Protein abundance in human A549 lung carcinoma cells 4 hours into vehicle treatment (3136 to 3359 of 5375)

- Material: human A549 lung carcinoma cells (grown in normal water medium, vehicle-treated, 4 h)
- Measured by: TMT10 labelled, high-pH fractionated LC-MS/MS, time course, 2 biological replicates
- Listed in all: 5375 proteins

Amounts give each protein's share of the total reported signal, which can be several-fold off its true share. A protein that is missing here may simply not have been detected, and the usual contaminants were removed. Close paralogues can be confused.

| Gene name | Description | Abundance (ppm) |
| --- | --- | --- |
| NCK1 | SH2/SH3 adapter protein NCK1 | 57 |
| IRF2BP1 | Interferon regulatory factor 2-binding protein 1 | 57 |
| OTULIN | Ubiquitin thioesterase otulin | 57 |
| LTV1 | Protein LTV1 homolog | 57 |
| GRAMD1B | Protein Aster-B | 57 |
| STX10 | Syntaxin-10 | 57 |
| MSI2 | RNA-binding protein Musashi homolog 2 | 57 |
| ZC2HC1A | Zinc finger C2HC domain-containing protein 1A | 57 |
| MED16 | Mediator of RNA polymerase II transcription subunit 16 | 57 |
| TPD52L1 | Tumor protein D53 | 57 |
| EIF2B2 | Translation initiation factor eIF2B subunit beta | 57 |
| PURB | Transcriptional regulator protein Pur-beta | 57 |
| ARFIP2 | Arfaptin-2 | 57 |
| DDRGK1 | DDRGK domain-containing protein 1 | 57 |
| RPL22 | Large ribosomal subunit protein eL22 | 57 |
| SRFBP1 | Serum response factor-binding protein 1 | 57 |
| JAG1 | Protein jagged-1 | 57 |
| ACAT2 | Acetyl-CoA acetyltransferase, cytosolic | 56 |
| MORF4L2 | Mortality factor 4-like protein 2 | 56 |
| CCDC9 | Coiled-coil domain-containing protein 9 | 56 |
| WRNIP1 | ATPase WRNIP1 | 56 |
| RBM15 | RNA-binding protein 15 | 56 |
| MRPL58 | Large ribosomal subunit protein mL62 | 56 |
| HDGFL2 | Hepatoma-derived growth factor-related protein 2 | 56 |
| NELFA | Negative elongation factor A | 56 |
| PRPF38A | Pre-mRNA-splicing factor 38A | 56 |
| ATOX1 | Copper transport protein ATOX1 | 56 |
| AS3MT | Arsenite methyltransferase | 56 |
| MED4 | Mediator of RNA polymerase II transcription subunit 4 | 56 |
| DCK | Deoxycytidine kinase | 56 |
| MYO5C | Unconventional myosin-Vc | 56 |
| NSUN4 | 5-cytosine rRNA methyltransferase NSUN4 | 56 |
| ARHGAP21 | Rho GTPase-activating protein 21 | 56 |
| RPLP1 | Large ribosomal subunit protein P1 | 55 |
| CNOT4 | CCR4-NOT transcription complex subunit 4 | 55 |
| SLC35B2 | Adenosine 3'-phospho 5'-phosphosulfate transporter 1 | 55 |
| NFU1 | NFU1 iron-sulfur cluster scaffold homolog, mitochondrial | 55 |
| CEP131 | Centrosomal protein of 131 kDa | 55 |
| SEC11A | Signal peptidase complex catalytic subunit SEC11A | 55 |
| SMPD4 | Sphingomyelin phosphodiesterase 4 | 55 |
| DNAH11 | Dynein axonemal heavy chain 11 | 55 |
| PML | Protein PML | 55 |
| IFT25 | Intraflagellar transport protein 25 homolog | 55 |
| INTS14 | Integrator complex subunit 14 | 55 |
| SPAG1 | Sperm-associated antigen 1 | 55 |
| DHX33 | ATP-dependent RNA helicase DHX33 | 55 |
| HAUS6 | HAUS augmin-like complex subunit 6 | 55 |
| MRPL1 | Large ribosomal subunit protein uL1m | 55 |
| PEA15 | Astrocytic phosphoprotein PEA-15 | 55 |
| HSPE1-MOB4 | 10 kDa heat shock protein, mitochondrial | 55 |
| KCTD15 | BTB/POZ domain-containing protein KCTD15 | 55 |
| BCKDHA | 2-oxoisovalerate dehydrogenase subunit alpha, mitochondrial | 55 |
| SEPTIN10 | Septin-10 | 55 |
| NRBP1 | Nuclear receptor-binding protein | 55 |
| DCPS | m7GpppX diphosphatase | 55 |
| RHBDF2 | Inactive rhomboid protein 2 | 55 |
| SMAD5/SMAD1 | Mothers against decapentaplegic homolog 5 | 54 |
| RHOT1 | Mitochondrial Rho GTPase 1 | 54 |
| TSR3 | 18S rRNA aminocarboxypropyltransferase | 54 |
| AGPAT5 | 1-acyl-sn-glycerol-3-phosphate acyltransferase epsilon | 54 |
| VPS4A | Vacuolar protein sorting-associated protein 4A | 54 |
| NDUFB6 | NADH dehydrogenase [ubiquinone] 1 beta subcomplex subunit 6 | 54 |
| PRNP | Major prion protein | 54 |
| ATP6V1G1 | V-type proton ATPase subunit G 1 | 54 |
| RAD18 | E3 ubiquitin-protein ligase RAD18 | 54 |
| SNRPE | Small nuclear ribonucleoprotein E | 54 |
| BCL7B | B-cell CLL/lymphoma 7 protein family member B | 54 |
| PIK3CB | Phosphatidylinositol 4,5-bisphosphate 3-kinase catalytic subunit beta isoform | 54 |
| GSPT2 | Eukaryotic peptide chain release factor GTP-binding subunit ERF3B | 54 |
| MTCH1 | Mitochondrial carrier homolog 1 | 54 |
| DNAJC19 | Mitochondrial import inner membrane translocase subunit TIM14 | 54 |
| EDC3 | Enhancer of mRNA-decapping protein 3 | 54 |
| EP400 | E1A-binding protein p400 | 54 |
| CSRP2 | Cysteine and glycine-rich protein 2 | 54 |
| NDUFA7 | NADH dehydrogenase [ubiquinone] 1 alpha subcomplex subunit 7 | 54 |
| NDUFA3 | NADH dehydrogenase [ubiquinone] 1 alpha subcomplex subunit 3 | 54 |
| RSF1 | Remodeling and spacing factor 1 | 54 |
| YTHDC1 | YTH domain-containing protein 1 | 54 |
| TRIM26 | Tripartite motif-containing protein 26 | 54 |
| STK39 | STE20/SPS1-related proline-alanine-rich protein kinase | 53 |
| SNAP29 | Synaptosomal-associated protein 29 | 53 |
| NDUFS5 | NADH dehydrogenase [ubiquinone] iron-sulfur protein 5 | 53 |
| POLE3 | DNA polymerase epsilon subunit 3 | 53 |
| GALNT4 | Polypeptide N-acetylgalactosaminyltransferase 4 | 53 |
| RFC4 | Replication factor C subunit 4 | 53 |
| PMS2 | Mismatch repair endonuclease PMS2 | 53 |
| RBM7 | RNA-binding protein 7 | 53 |
| PYCR3 | Pyrroline-5-carboxylate reductase 3 | 53 |
| TTI1 | TELO2-interacting protein 1 homolog | 53 |
| CHMP6 | Charged multivesicular body protein 6 | 53 |
| GNG5 | Guanine nucleotide-binding protein G(I)/G(S)/G(O) subunit gamma-5 | 53 |
| COX16 | Cytochrome c oxidase assembly protein COX16 homolog, mitochondrial | 53 |
| NIPSNAP2 | Protein NipSnap homolog 2 | 53 |
| CCDC59 | Thyroid transcription factor 1-associated protein 26 | 53 |
| CCDC88A | Girdin | 53 |
| METTL5 | rRNA N(6)-adenosine-methyltransferase METTL5 | 53 |
| EXOC6B | Exocyst complex component 6B | 53 |
| AVL9 | Late secretory pathway protein AVL9 homolog | 53 |
| FAM177A1 | Protein FAM177A1 | 53 |
| CETN3 | Centrin-3 | 53 |
| URGCP | Up-regulator of cell proliferation | 53 |
| FCHO2 | F-BAR domain only protein 2 | 53 |
| MRPL48 | Large ribosomal subunit protein mL48 | 53 |
| BAIAP2 | BAR/IMD domain-containing adapter protein 2 | 53 |
| RAP2B | Ras-related protein Rap-2b | 52 |
| NUDCD2 | NudC domain-containing protein 2 | 52 |
| SAMHD1 | Deoxynucleoside triphosphate triphosphohydrolase SAMHD1 | 52 |
| TNRC6A | Trinucleotide repeat-containing gene 6A protein | 52 |
| HDGFL3 | Hepatoma-derived growth factor-related protein 3 | 52 |
| CDC34 | Ubiquitin-conjugating enzyme E2 R1 | 52 |
| AAK1 | AP2-associated protein kinase 1 | 52 |
| PTGFRN | Prostaglandin F2 receptor negative regulator | 52 |
| KIF3A | Kinesin-like protein KIF3A | 52 |
| DLGAP5 | Disks large-associated protein 5 | 52 |
| GLTP | Glycolipid transfer protein | 52 |
| TMEM263 | Transmembrane protein 263 | 52 |
| LMAN2L | VIP36-like protein | 52 |
| CASP3 | Caspase-3 | 52 |
| AXL | Tyrosine-protein kinase receptor UFO | 52 |
| LZTFL1 | Leucine zipper transcription factor-like protein 1 | 52 |
| WIPI2 | WD repeat domain phosphoinositide-interacting protein 2 | 52 |
| CDC42EP4 | Cdc42 effector protein 4 | 52 |
| GMPPB | Mannose-1-phosphate guanylyltransferase catalytic subunit beta | 52 |
| HAGH | Hydroxyacylglutathione hydrolase, mitochondrial | 52 |
| TSPO | Translocator protein | 52 |
| ZZEF1 | Zinc finger ZZ-type and EF-hand domain-containing protein 1 | 52 |
| RNF126 | E3 ubiquitin-protein ligase RNF126 | 52 |
| LDAH | Lipid droplet-associated hydrolase | 51 |
| PRKACA | cAMP-dependent protein kinase catalytic subunit alpha | 51 |
| CRLF3 | Cytokine receptor-like factor 3 | 51 |
| SUN1 | SUN domain-containing protein 1 | 51 |
| UAP1 | UDP-N-acetylhexosamine pyrophosphorylase | 51 |
| SHC1 | SHC-transforming protein 1 | 51 |
| FKBP11 | Peptidyl-prolyl cis-trans isomerase FKBP11 | 51 |
| KIF15 | Kinesin-like protein KIF15 | 51 |
| RRN3 | RNA polymerase I-specific transcription initiation factor RRN3 | 51 |
| MEMO1 | Protein MEMO1 | 51 |
| PCDH11Y/PCDH11X | Protocadherin-11 Y-linked | 51 |
| PRORP | Mitochondrial ribonuclease P catalytic subunit | 51 |
| MAP1S | Microtubule-associated protein 1S | 51 |
| SGF29 | SAGA-associated factor 29 | 51 |
| GOLM1 | Golgi membrane protein 1 | 51 |
| USP34 | Ubiquitin carboxyl-terminal hydrolase 34 | 51 |
| MAPK3 | Mitogen-activated protein kinase 3 | 51 |
| RMDN3 | Regulator of microtubule dynamics protein 3 | 51 |
| PEX14 | Peroxisomal membrane protein PEX14 | 51 |
| SMARCD2 | SWI/SNF-related matrix-associated actin-dependent regulator of chromatin subfamily D member 2 | 51 |
| SEPHS1 | Selenide, water dikinase 1 | 51 |
| TMF1 | TATA element modulatory factor | 51 |
| ZNF830 | Zinc finger protein 830 | 50 |
| SUGP2 | SURP and G-patch domain-containing protein 2 | 50 |
| QSER1 | Glutamine and serine-rich protein 1 | 50 |
| L3HYPDH | Trans-3-hydroxy-L-proline dehydratase | 50 |
| RAP2C | Ras-related protein Rap-2c | 50 |
| CENPS | Centromere protein S | 50 |
| MYEF2 | Myelin expression factor 2 | 50 |
| SGTB | Small glutamine-rich tetratricopeptide repeat-containing protein beta | 50 |
| HEATR3 | HEAT repeat-containing protein 3 | 50 |
| WASL | Actin nucleation-promoting factor WASL | 50 |
| TCIRG1 | V-type proton ATPase 116 kDa subunit a 3 | 50 |
| LEMD3 | Inner nuclear membrane protein Man1 | 50 |
| PPIE | Peptidyl-prolyl cis-trans isomerase E | 50 |
| PIH1D1 | PIH1 domain-containing protein 1 | 50 |
| CCDC51 | Mitochondrial potassium channel | 50 |
| SPATA20 | Spermatogenesis-associated protein 20 | 50 |
| CENPB | Major centromere autoantigen B | 50 |
| KANK2 | KN motif and ankyrin repeat domain-containing protein 2 | 50 |
| MXRA7 | Matrix-remodeling-associated protein 7 | 50 |
| GFUS | GDP-L-fucose synthase | 50 |
| SUMO2 | Small ubiquitin-related modifier 2 | 50 |
| USP19 | Ubiquitin carboxyl-terminal hydrolase 19 | 50 |
| CNOT7 | CCR4-NOT transcription complex subunit 7 | 50 |
| MTERF4 | Transcription termination factor 4, mitochondrial | 50 |
| MARCHF6 | E3 ubiquitin-protein ligase MARCHF6 | 50 |
| WRAP53 | Telomerase Cajal body protein 1 | 50 |
| ZC3H11A | Zinc finger CCCH domain-containing protein 11A | 50 |
| KLHDC4 | Kelch domain-containing protein 4 | 50 |
| ARPP19 | cAMP-regulated phosphoprotein 19 | 50 |
| CSTF2T | Cleavage stimulation factor subunit 2 tau variant | 50 |
| CHD3 | Chromodomain-helicase-DNA-binding protein 3 | 50 |
| PRPF38B | Pre-mRNA-splicing factor 38B | 50 |
| SCPEP1 | Retinoid-inducible serine carboxypeptidase | 50 |
| NARS2 | Asparaginyl-tRNA synthetase | 50 |
| EXOC2 | Exocyst complex component 2 | 50 |
| IREB2 | Iron-responsive element-binding protein 2 | 49 |
| CDKN2AIPNL | CDKN2AIP N-terminal-like protein | 49 |
| EED | Polycomb protein EED | 49 |
| MAPK8 | Mitogen-activated protein kinase 8 | 49 |
| LYPLA2 | Acyl-protein thioesterase 2 | 49 |
| PCYT2 | Ethanolamine-phosphate cytidylyltransferase | 49 |
| IDH3G | Isocitrate dehydrogenase [NAD] subunit gamma, mitochondrial | 49 |
| CBR3 | Carbonyl reductase [NADPH] 3 | 49 |
| WDR6 | tRNA (34-2'-O)-methyltransferase regulator WDR6 | 49 |
| TACC2 | Transforming acidic coiled-coil-containing protein 2 | 49 |
| GPRC5C | G-protein coupled receptor family C group 5 member C | 49 |
| UQCRH | Cytochrome b-c1 complex subunit 6, mitochondrial | 49 |
| MLKL | Mixed lineage kinase domain-like protein | 49 |
| FTL | Ferritin light chain | 49 |
| MAN2C1 | Alpha-mannosidase 2C1 | 49 |
| B4GALT4 | Beta-1,4-galactosyltransferase 4 | 49 |
| RRAS2 | Ras-related protein R-Ras2 | 49 |
| ABCC3 | ATP-binding cassette sub-family C member 3 | 49 |
| ATG5 | Autophagy protein 5 | 49 |
| WASHC3 | WASH complex subunit 3 | 49 |
| MTM1 | Myotubularin | 49 |
| IRF2BPL | Probable E3 ubiquitin-protein ligase IRF2BPL | 48 |
| MRPL32 | Large ribosomal subunit protein bL32m | 48 |
| GMPPA | Mannose-1-phosphate guanylyltransferase regulatory subunit alpha | 48 |
| TFIP11 | Tuftelin-interacting protein 11 | 48 |
| ARID1A | AT-rich interactive domain-containing protein 1A | 48 |
| EMC7 | Endoplasmic reticulum membrane protein complex subunit 7 | 48 |
| TRAM2 | Translocating chain-associated membrane protein 2 | 48 |
| TMED1 | Transmembrane emp24 domain-containing protein 1 | 48 |
| CWF19L1 | CWF19-like protein 1 | 48 |
| ITGB4 | Integrin beta-4 | 48 |
| NDUFB4 | NADH dehydrogenase [ubiquinone] 1 beta subcomplex subunit 4 | 48 |
| NECAP2 | Adaptin ear-binding coat-associated protein 2 | 48 |
| LGALS3BP | Galectin-3-binding protein | 48 |
| TDRKH | Tudor and KH domain-containing protein | 48 |
| RDH14 | Retinol dehydrogenase 14 | 48 |
| ERCC1 | DNA excision repair protein ERCC-1 | 48 |
| TRIP11 | Thyroid receptor-interacting protein 11 | 48 |
| VRK2 | Serine/threonine-protein kinase VRK2 | 48 |
| PIK3R4 | Phosphoinositide 3-kinase regulatory subunit 4 | 48 |